# Caenorhabditis elegans CELE_T03F7.7 CRAL-TRIO domain-containing protein

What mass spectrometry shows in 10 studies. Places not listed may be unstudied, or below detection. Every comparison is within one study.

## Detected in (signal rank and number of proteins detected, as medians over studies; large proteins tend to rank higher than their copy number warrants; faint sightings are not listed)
  dauer larva	no. 1900 of 3100 (1 study)
  whole animal	no. 2500 of 5000 (3 studies, 2500 to 3100)
  young adult	no. 3200 of 5200 (2 studies, 2900 to 3400)
  whole body	no. 3200 of 5200 (2 studies, 2800 to 3600)

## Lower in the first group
  UV-B (60 mJ/cm2, 6 h) vs mock treatment — whole L1 larvae of Caenorhabditis elegans (wild type N2) — 1.8x (n=5)
  UV-B (60 mJ/cm2, 6 h) vs mock treatment — whole L1 larvae of Caenorhabditis elegans lin-52(n771) mutants — 1.7x (n=5)
  day 6 vs day 0, wild type — insoluble protein aggregates from Caenorhabditis elegans — 2.2x (n=3)
  cisplatin (300 ug/ml, 6 h) vs untreated, in sek-1 mutants — 1-day-old adult Caenorhabditis elegans sek-1 mutant worms — 1.4x (n=4)